== Cct6b (T-complex protein 1 subunit zeta-2) in Mus musculus ==

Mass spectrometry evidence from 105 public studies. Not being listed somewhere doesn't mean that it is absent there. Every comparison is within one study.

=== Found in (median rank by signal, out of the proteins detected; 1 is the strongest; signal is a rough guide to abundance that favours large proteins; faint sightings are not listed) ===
* primary neurons — #570 of 9200 (1 study)
* CGR8 cells — #470 of 6000 (1 study)
* reticulocytes — #330 of 2000 (1 study)
* IMG microglial cells — #680 of 8100 (1 study)
* Th2 cells — #650 of 7100 (1 study)
* primary myoblasts — #630 of 6000 (1 study)
* BMA3.1A7 cells — #640 of 5500 (1 study)
* round spermatids — #740 of 6100 (2 studies)
* testis — #700 of 5200 (9 studies, middle half 590 to 800)
* dorsal root ganglion — #1000 of 8800 (2 studies, 680 to 1400)
* somites — #950 of 7500 (1 study)
* granulosa cells — #630 of 3200 (1 study)
* anterior presomitic mesoderm — #1000 of 7500 (1 study)
* posterior presomitic mesoderm — #1100 of 7400 (1 study)
* tendon — #590 of 2300 (1 study)
* colon (Mus musculus with Citrobacter rodentium) — #940 of 4700 (1 study)
* bone marrow — #1100 of 4900 (2 studies, 460 to 1700)
* pancreas — #1500 of 7900 (1 study)
* mini-oocytes — #1400 of 6000 (1 study)
* LSK hematopoietic stem and progenitor cells — #690 of 1500 (1 study)
* sperm — #1400 of 4600 (2 studies, 1100 to 1700)
* cortico-hippocampal neurons — #1300 of 3800 (1 study)
* RAW264.7 cells — #1800 of 6200 (1 study)
* heart left ventricle — #1600 of 5000 (1 study)
* astrocytes — #1900 of 6200 (1 study)
* cancer-associated fibroblasts — #1900 of 5500 (1 study)
* CD8+ T cells — #2300 of 7400 (4 studies, 1500 to 4200)
* Ba/F3 cells — #1500 of 2900 (1 study)
* ileum — #2300 of 6100 (1 study)
* full-grown oocytes — #1900 of 4200 (1 study)
* J774A.1 cells — #2300 of 5900 (1 study)
* distal colon — #2300 of 6000 (1 study)
* intestine — #2700 of 7800 (2 studies, 1600 to 3800)
* immortalized bone marrow-derived macrophages — #2300 of 5700 (2 studies, 2100 to 2500)
* cardiac outflow tract — #2400 of 6200 (1 study)
* lung tumor — #2300 of 5500 (1 study)
* blood progenitor cells — #2900 of 8300 (1 study)
* embryonic stem cells — #2600 of 6100 (9 studies, middle half 2000 to 3700)
* proximal colon — #2600 of 5900 (1 study)
* spinal cord macrophages — #3100 of 8400 (1 study)
* embryonic fibroblasts — #2800 of 6900 (5 studies, 2200 to 5600)
* embryonic cerebral cortex — #2500 of 5300 (1 study)
* kidney — #3000 of 7700 (4 studies, 1000 to 3700)
* cytotoxic T cells — #3000 of 6600 (1 study)
* kidney glomerulus — #3600 of 8800 (1 study)
* heart — #2700 of 4900 (3 studies, 2600 to 3800)
* brain — #3100 of 5900 (4 studies, 2000 to 3900)
* glomerulus — #3400 of 7200 (2 studies, 1000 to 5800)
* forearm bone — #3200 of 6400 (1 study)
* lung — #3700 of 8200 (4 studies, 2600 to 4900)
* large intestine — #3500 of 7300 (1 study)
* microglia — #3300 of 6700 (4 studies, 2700 to 4500)
* epididymal white adipose tissue — #3200 of 6100 (2 studies, 1500 to 4800)
* preosteoclasts — #3100 of 5600 (1 study)
* MutuDC cells — #3500 of 6400 (1 study)
* CD4+ T cells — #3200 of 5500 (2 studies, 3100 to 3300)
* LM3 cells — #3300 of 5800 (1 study)
* gonadal adipose tissue — #3500 of 6400 (1 study)
* pancreatic islets — #3700 of 7200 (2 studies, 2500 to 5000)
* neural progenitor cells — #2900 of 4300 (2 studies, 1600 to 4200)
* stomach — #3900 of 7700 (3 studies, 2500 to 4900)
* T cells — #3700 of 6100 (1 study)
* natural killer cells — #3200 of 4600 (1 study)
* bone marrow-derived macrophages — #3800 of 6400 (2 studies, 3500 to 4200)
* femur — #3900 of 6200 (1 study)
* subcutaneous white adipose tissue — #4200 of 7100 (2 studies, 3100 to 5300)
* γδT17 cells — #4000 of 6100 (1 study)
* pelvis — #4000 of 6100 (1 study)
* lymph node T cells — #4500 of 7000 (1 study)
* intestinal epithelial cells — #4700 of 7300 (1 study)
* colon — #5300 of 8800 (1 study)

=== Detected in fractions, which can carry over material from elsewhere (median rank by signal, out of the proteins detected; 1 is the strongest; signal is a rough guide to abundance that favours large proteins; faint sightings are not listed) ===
* lung, nuclear extract — #620 of 7400 (1 study)
* liver, nuclear extract — #700 of 6500 (1 study)
* kidney, nuclear extract — #770 of 7200 (1 study)
* neocortex, 80S ribosomes — #620 of 2200 (1 study)
* gonadal white adipocytes, culture medium — #1700 of 6900 (1 study)
* brain microvessels, microvascular fragments — #2300 of 9100 (1 study)

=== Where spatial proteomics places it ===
* cytosol — RAW264.7 cells
* cytoplasm — liver

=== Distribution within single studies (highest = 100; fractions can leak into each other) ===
* heart 100, kidney 95, lung 87, subcutaneous white adipose tissue 75, down to skeletal muscle 47
* dorsal root ganglion 100, dorsal spinal cord 2
* septum 100, hippocampus 90, tectum 84, striatum 80, down to cerebellum 47

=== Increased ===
* day 3 vs day 0 of reprogramming, CYLD-deficient [mouse embryonic fibroblasts and early iPSC colonies during reprogramming with Yamanaka factors]: 1.6-fold (n=3)
* HCC recurrence vs no recurrence [distant normal liver tissue of mice with hepatocellular carcinoma]: 2.3-fold (n=7)
* Pkp2 conditional knockout vs control [right ventricle of mice]: 1.3-fold (n=5)
* zygotene vs leptotene spermatocytes [sorted male germ cells from mouse testis]: 5.7-fold (n=3)
* early diplotene vs late pachytene spermatocytes [sorted male germ cells from mouse testis]: 1.9-fold (n=3)

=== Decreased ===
* human aromatase overexpression (AROM+) vs wild type [testis of 11-month-old male mice]: 2.9-fold (n=3)
* Mov10l1 conditional knockout vs littermate control [testes of adult mice]: 2.7-fold (n=5)
* NHWD870 (4 mg/kg, 3 weeks) vs untreated [testis of six-week-old male C57 mice]: 1.3-fold (n=3)

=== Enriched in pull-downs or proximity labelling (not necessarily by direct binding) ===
* wild-type Cplx4 peptide pull-down vs SNARE-binding-deficient mutant Cplx4 peptide pull-down [Cplx4 peptide affinity purifications from detergent extracts of adult mouse retina]: 2.5-fold (n=6, technical repeats)

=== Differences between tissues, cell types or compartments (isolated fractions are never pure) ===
* cerebellum vs frontal cortex [Mus musculus]: 1.7-fold lower (n=8)